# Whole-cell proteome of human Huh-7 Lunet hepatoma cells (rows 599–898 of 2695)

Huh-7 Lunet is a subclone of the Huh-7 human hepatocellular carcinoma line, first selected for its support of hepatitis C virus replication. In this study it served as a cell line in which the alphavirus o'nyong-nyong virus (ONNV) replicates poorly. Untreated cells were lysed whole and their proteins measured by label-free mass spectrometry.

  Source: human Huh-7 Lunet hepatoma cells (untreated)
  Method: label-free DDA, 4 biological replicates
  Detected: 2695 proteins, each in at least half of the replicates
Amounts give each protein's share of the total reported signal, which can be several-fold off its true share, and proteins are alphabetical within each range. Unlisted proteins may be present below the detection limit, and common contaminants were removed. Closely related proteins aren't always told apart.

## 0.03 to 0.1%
symbol,protein
ALDH4A1,"Delta-1-pyrroline-5-carboxylate dehydrogenase, mitochondrial"
ARID3A,AT-rich interactive domain-containing protein 3A
ARPC2,Actin-related protein 2/3 complex subunit 2
BID,BH3-interacting domain death agonist
BSG,Basigin
BZW1,eIF5-mimic protein 2
CAND1,Cullin-associated NEDD8-dissociated protein 1
CBR1,Carbonyl reductase [NADPH] 1
CNN3,Calponin-3
COX4I1,"Cytochrome c oxidase subunit 4 isoform 1, mitochondrial"
CPSF6,Cleavage and polyadenylation specificity factor subunit 6
DHRS7,Dehydrogenase/reductase SDR family member 7
DLD,"Dihydrolipoyl dehydrogenase, mitochondrial"
DSTN,Destrin
DTYMK,Thymidylate kinase
EDF1,Endothelial differentiation-related factor 1
EIF3E,Eukaryotic translation initiation factor 3 subunit E
ELOVL1,Very long chain fatty acid elongase 1
ESYT1,Extended synaptotagmin-1
GPC3,Glypican-3
HAT1,Histone acetyltransferase type B catalytic subunit
HNRNPAB,Heterogeneous nuclear ribonucleoprotein A/B
IPO9,Importin-9
LAMP2,Lysosome-associated membrane glycoprotein 2
LAP3,Cytosol aminopeptidase
LASP1,LIM and SH3 domain protein 1
MARCKSL1,MARCKS-related protein
NPTN,Neuroplastin
NTS,Neurotensin/neuromedin N
PFDN2,Prefoldin subunit 2
POLR2H,"DNA-directed RNA polymerases I, II, and III subunit RPABC3"
PSMC1,26S proteasome regulatory subunit 4
PSMC4,26S proteasome regulatory subunit 6B
PSME2,Proteasome activator complex subunit 2
PYCR1,"Pyrroline-5-carboxylate reductase 1, mitochondrial"
RPL15,Large ribosomal subunit protein eL15
RRM1,Ribonucleoside-diphosphate reductase large subunit
SDCBP,Syntenin-1
SEC61A1/SEC61A2,Protein transport protein Sec61 subunit alpha isoform 1
SNRPE,Small nuclear ribonucleoprotein E
SNRPF,Small nuclear ribonucleoprotein F
STOM,Stomatin
TIMM13,Mitochondrial import inner membrane translocase subunit Tim13
TXNL1,Thioredoxin-like protein 1
TXNRD1,"Thioredoxin reductase 1, cytoplasmic"
UBE2M,NEDD8-conjugating enzyme Ubc12
XPO1,Exportin-1

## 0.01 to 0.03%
gene,description
ACADVL,"Very long-chain specific acyl-CoA dehydrogenase, mitochondrial"
ACOT7,Cytosolic acyl coenzyme A thioester hydrolase
ACTR2,Actin-related protein 2
ACY1,Aminoacylase-1
ADSL,Adenylosuccinate lyase
AGPS,"Alkyldihydroxyacetonephosphate synthase, peroxisomal"
AIP,AH receptor-interacting protein
AK2,"Adenylate kinase 2, mitochondrial"
ALDH3A2,Aldehyde dehydrogenase family 3 member A2
ALDOC,Fructose-bisphosphate aldolase C
ANP32E,Acidic leucine-rich nuclear phosphoprotein 32 family member E
ANXA11,Annexin A11
ANXA7,Annexin A7
AP2A1,AP-2 complex subunit alpha-1
API5,Apoptosis inhibitor 5
APOE,Apolipoprotein E
ARL8B,ADP-ribosylation factor-like protein 8B
ARPC1B,Actin-related protein 2/3 complex subunit 1B
ARPC3,Actin-related protein 2/3 complex subunit 3
ASL,Argininosuccinate lyase
ASPH,Aspartyl/asparaginyl beta-hydroxylase
ATP1B1,Sodium/potassium-transporting ATPase subunit beta-1
ATP5MG,"ATP synthase F(0) complex subunit g, mitochondrial"
BAX,Apoptosis regulator BAX
BCAP31,B-cell receptor-associated protein 31
BCCIP,BRCA2 and CDKN1A-interacting protein
BOLA2,BolA-like protein 2
BUB3,Mitotic checkpoint protein BUB3
CAPNS1,Calpain small subunit 1
CAPZA1,F-actin-capping protein subunit alpha-1
CARHSP1,Calcium-regulated heat-stable protein 1
CCAR2,Cell cycle and apoptosis regulator protein 2
CCDC124,Coiled-coil domain-containing protein 124
CD276,CD276 antigen
CDK1,Cyclin-dependent kinase 1
CDV3,Protein CDV3 homolog
CERS2,Ceramide synthase 2
CLNS1A,Methylosome subunit pICln
CLTC,Clathrin heavy chain 1
CLU,Clusterin
CNDP2,Cytosolic non-specific dipeptidase
COPB2,Coatomer subunit beta'
COPE,Coatomer subunit epsilon
COX5B,"Cytochrome c oxidase subunit 5B, mitochondrial"
CSDE1,Cold shock domain-containing protein E1
CTNNA1,Catenin alpha-1
CTSB,Cathepsin B
CTTN,Src substrate cortactin
CYB5A,Cytochrome b5
CYB5B,Cytochrome b5 type B
CYB5R3,NADH-cytochrome b5 reductase 3
CYP51A1,Lanosterol 14-alpha demethylase
DAD1,Dolichyl-diphosphooligosaccharide--protein glycosyltransferase subunit DAD1
DAZAP1,DAZ-associated protein 1
DBN1,Drebrin
DDAH1,"N(G),N(G)-dimethylarginine dimethylaminohydrolase 1"
DDX21,Nucleolar RNA helicase 2
DECR1,"2,4-dienoyl-CoA reductase [(3E)-enoyl-CoA-producing], mitochondrial"
DNAJA1,DnaJ homolog subfamily A member 1
DNAJA2,DnaJ homolog subfamily A member 2
DNAJB1,DnaJ homolog subfamily B member 1
DNAJC8,DnaJ homolog subfamily C member 8
DNM1L,Dynamin-1-like protein
DRG1,Developmentally-regulated GTP-binding protein 1
DYNLL1,"Dynein light chain 1, cytoplasmic"
DYNLRB1,Dynein light chain roadblock-type 1
ECI1,"Enoyl-CoA delta isomerase 1, mitochondrial"
EFTUD2,116 kDa U5 small nuclear ribonucleoprotein component
EIF1,Eukaryotic translation initiation factor 1
EIF2S2,Eukaryotic translation initiation factor 2 subunit 2
EIF3A,Eukaryotic translation initiation factor 3 subunit A
EIF3C/EIF3CL,Eukaryotic translation initiation factor 3 subunit C
EIF3D,Eukaryotic translation initiation factor 3 subunit D
EIF3F,Eukaryotic translation initiation factor 3 subunit F
EIF3G,Eukaryotic translation initiation factor 3 subunit G
EIF3K,Eukaryotic translation initiation factor 3 subunit K
EIF3L,Eukaryotic translation initiation factor 3 subunit L
EIF4A3,Eukaryotic initiation factor 4A-III
EIF4B,Eukaryotic translation initiation factor 4B
EIF4G2,Eukaryotic translation initiation factor 4 gamma 2
EIF5,Eukaryotic translation initiation factor 5
ELAC2,Zinc phosphodiesterase ELAC protein 2
ELOB,Elongin-B
ENAH,Protein enabled homolog
EPB41L2,Band 4.1-like protein 2
ERLIN2,Erlin-2
ESD,S-formylglutathione hydrolase
FARSA,Phenylalanine--tRNA ligase alpha subunit
FH,"Fumarate hydratase, mitochondrial"
FKBP2,Peptidyl-prolyl cis-trans isomerase FKBP2
FKBP4,Peptidyl-prolyl cis-trans isomerase FKBP4
G6PD,Glucose-6-phosphate 1-dehydrogenase
GALNT2,Polypeptide N-acetylgalactosaminyltransferase 2
GAMT,Guanidinoacetate N-methyltransferase
GART,Trifunctional purine biosynthetic protein adenosine-3
GDI1,Rab GDP dissociation inhibitor alpha
GFPT1,Glutamine--fructose-6-phosphate aminotransferase [isomerizing] 1
GLDC,"Glycine dehydrogenase (decarboxylating), mitochondrial"
GLUL,Glutamine synthetase
GSTK1,Glutathione S-transferase kappa 1
GTF2I,General transcription factor II-I
HADHB,"Trifunctional enzyme subunit beta, mitochondrial"
HARS1,"Histidine--tRNA ligase, cytoplasmic"
HBS1L,HBS1-like protein
HDAC2,Histone deacetylase 2
HEBP2,Heme-binding protein 2
HGD,"Homogentisate 1,2-dioxygenase"
HMGB2,High mobility group protein B2
HMGB3,High mobility group protein B3
HNRNPDL,Heterogeneous nuclear ribonucleoprotein D-like
HNRNPR,Heterogeneous nuclear ribonucleoprotein R
HNRNPUL2,Heterogeneous nuclear ribonucleoprotein U-like protein 2
HSBP1,Heat shock factor-binding protein 1
HUWE1,E3 ubiquitin-protein ligase HUWE1
IDH2,"Isocitrate dehydrogenase [NADP], mitochondrial"
ILF3,Interleukin enhancer-binding factor 3
IMMT,MICOS complex subunit MIC60
IQGAP1,Ras GTPase-activating-like protein IQGAP1
ISOC1,Isochorismatase domain-containing protein 1
ITGAV,Integrin alpha-V
KARS1,Lysine--tRNA ligase
KPNA4,Importin subunit alpha-3
KPNA6,Importin subunit alpha-7
KTN1,Kinectin
LETM1,Mitochondrial proton/calcium exchanger protein
LMAN2,Vesicular integral-membrane protein VIP36
LSM2,U6 snRNA-associated Sm-like protein LSm2
LSM8,U6 snRNA-associated Sm-like protein LSm8
LSS,Lanosterol synthase
MAGOH,Protein mago nashi homolog
MANF,Mesencephalic astrocyte-derived neurotrophic factor
MAOB,Amine oxidase [flavin-containing] B
MAT2A,S-adenosylmethionine synthase isoform type-2
MCM3,DNA replication licensing factor MCM3
MCM4,DNA replication licensing factor MCM4
MCM6,DNA replication licensing factor MCM6
MSMO1,Methylsterol monooxygenase 1
MTHFD1,"C-1-tetrahydrofolate synthase, cytoplasmic"
MYH9,Myosin-9
NADK2,"NAD kinase 2, mitochondrial"
NARS1,"Asparagine--tRNA ligase, cytoplasmic"
NDUFA4,Cytochrome c oxidase subunit NDUFA4
NIPSNAP1,Protein NipSnap homolog 1
NOLC1,Nucleolar and coiled-body phosphoprotein 1
NOMO3/NOMO2,BOS complex subunit NOMO3
NPLOC4,Nuclear protein localization protein 4 homolog
NPM3,Nucleoplasmin-3
NUDT5,ADP-sugar pyrophosphatase
NUP93,Nuclear pore complex protein Nup93
OSBP,Oxysterol-binding protein 1
PABPC4,Polyadenylate-binding protein 4
PAFAH1B3,Platelet-activating factor acetylhydrolase IB subunit alpha1
PDAP1,28 kDa heat- and acid-stable phosphoprotein
PDLIM5,PDZ and LIM domain protein 5
PECR,Peroxisomal trans-2-enoyl-CoA reductase
PGM1,Phosphoglucomutase-1
PHGDH,D-3-phosphoglycerate dehydrogenase
PICALM,Phosphatidylinositol-binding clathrin assembly protein
PIR,Pirin
PITPNB,Phosphatidylinositol transfer protein beta isoform
PLD3,5'-3' exonuclease PLD3
PLIN3,Perilipin-3
PMM2,Phosphomannomutase 2
PNP,Purine nucleoside phosphorylase
PPIF,"Peptidyl-prolyl cis-trans isomerase F, mitochondrial"
PPIH,Peptidyl-prolyl cis-trans isomerase H
PSMC2,26S proteasome regulatory subunit 7
PSMC5,26S proteasome regulatory subunit 8
PSMC6,26S proteasome regulatory subunit 10B
PSMD1,26S proteasome non-ATPase regulatory subunit 1
PSMD13,26S proteasome non-ATPase regulatory subunit 13
PSMD3,26S proteasome non-ATPase regulatory subunit 3
PSMD4,26S proteasome non-ATPase regulatory subunit 4
PSMD5,26S proteasome non-ATPase regulatory subunit 5
PSMD8,26S proteasome non-ATPase regulatory subunit 8
PSME1,Proteasome activator complex subunit 1
PSMF1,Proteasome inhibitor PI31 subunit
PYCR2,Pyrroline-5-carboxylate reductase 2
RAB10,Ras-related protein Rab-10
RAB1A,Ras-related protein Rab-1A
RAB5A,Ras-related protein Rab-5A
RAB8B,Ras-related protein Rab-8B
RAI14,Ankycorbin
RBBP7,Histone-binding protein RBBP7
RBM39,RNA-binding protein 39
RBM8A,RNA-binding protein 8A
RBMX/RBMXL1,"RNA-binding motif protein, X chromosome"
RCC1,Regulator of chromosome condensation
RNPEP,Aminopeptidase B
RPA1,Replication protein A 70 kDa DNA-binding subunit
RPL10A,Large ribosomal subunit protein uL1
RPL32,Large ribosomal subunit protein eL32
RUVBL1,RuvB-like 1
RUVBL2,RuvB-like 2
SAR1B,Small COPII coat GTPase SAR1B
SCAMP3,Secretory carrier-associated membrane protein 3
SCARB1,Scavenger receptor class B member 1
SDHB,"Succinate dehydrogenase [ubiquinone] iron-sulfur subunit, mitochondrial"
SEC22B,Vesicle-trafficking protein SEC22b
SEC31A,Protein transport protein Sec31A
SEPTIN7,Septin-7
SERPINB1,Leukocyte elastase inhibitor
SF3A3,Splicing factor 3A subunit 3
SF3B1,Splicing factor 3B subunit 1
SF3B2,Splicing factor 3B subunit 2
SF3B3,Splicing factor 3B subunit 3
SF3B4,Splicing factor 3B subunit 4
SFXN1,Sideroflexin-1
SH3BGRL3,SH3 domain-binding glutamic acid-rich-like protein 3
SMS,Spermine synthase
SNRNP70,U1 small nuclear ribonucleoprotein 70 kDa
SNRPA,U1 small nuclear ribonucleoprotein A
SNRPA1,U2 small nuclear ribonucleoprotein A'
SNRPG/SNRPGP15,Small nuclear ribonucleoprotein G
SNRPN/SNRPB,Small nuclear ribonucleoprotein-associated protein N
SPR,Sepiapterin reductase
SRI,Sorcin
SRM,Spermidine synthase
SRRT,Serrate RNA effector molecule homolog
SRSF1,Serine/arginine-rich splicing factor 1
STOML2,"Stomatin-like protein 2, mitochondrial"
STRAP,Serine-threonine kinase receptor-associated protein
STT3A,Dolichyl-diphosphooligosaccharide--protein glycosyltransferase subunit STT3A
STT3B,Dolichyl-diphosphooligosaccharide--protein glycosyltransferase subunit STT3B
SYAP1,Synapse-associated protein 1
TARS1,"Threonine--tRNA ligase 1, cytoplasmic"
TBCB,Tubulin-folding cofactor B
TIMM50,Mitochondrial import inner membrane translocase subunit TIM50
TM9SF4,Transmembrane 9 superfamily member 4
TMEM97,Sigma intracellular receptor 2
TNPO1,Transportin-1
TOM1,Target of Myb1 membrane trafficking protein
TOMM22,Mitochondrial import receptor subunit TOM22 homolog
TOMM6,Mitochondrial import receptor subunit TOM6 homolog
TOMM70,Mitochondrial import receptor subunit TOM70
TPD52,Tumor protein D52
TRAP1,"Heat shock protein 75 kDa, mitochondrial"
TST,Thiosulfate sulfurtransferase
TWF1,Twinfilin-1
TXNDC17,Thioredoxin domain-containing protein 17
TYMS,Thymidylate synthase
UBA2,SUMO-activating enzyme subunit 2
UBAP2L,Ubiquitin-associated protein 2-like
UBE2D3/UBE2D2,Ubiquitin-conjugating enzyme E2 D3
UBE2K,Ubiquitin-conjugating enzyme E2 K
UBQLN4,Ubiquilin-4
UCHL3,Ubiquitin carboxyl-terminal hydrolase isozyme L3
UGGT1,UDP-glucose:glycoprotein glucosyltransferase 1
UQCRC2,"Cytochrome b-c1 complex subunit 2, mitochondrial"
UQCRFS1,"Cytochrome b-c1 complex subunit Rieske, mitochondrial"
XRN2,5'-3' exoribonuclease 2
ZMPSTE24,CAAX prenyl protease 1 homolog
ZYX,Zyxin